## rnpA (Ribonuclease P protein component) in Staphylococcus aureus [Q2FUQ1]

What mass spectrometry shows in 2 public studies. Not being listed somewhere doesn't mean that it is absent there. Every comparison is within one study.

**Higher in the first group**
- monensin-resistant mutant 2 vs susceptible parent strain [Staphylococcus aureus USA300 JE2 strains grown in Mueller-Hinton broth]: 1.5x (n=2)
- monensin-resistant mutant 3 vs susceptible parent strain [Staphylococcus aureus USA300 JE2 strains grown in Mueller-Hinton broth]: 1.5x (n=2)
- monensin-resistant mutant 4 vs susceptible parent strain [Staphylococcus aureus USA300 JE2 strains grown in Mueller-Hinton broth]: 1.7x (n=2)

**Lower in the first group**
- 16 h vs 3 h of growth [cells of Staphylococcus aureus USA300 LAC grown in TSB]: 1.7x (n=4)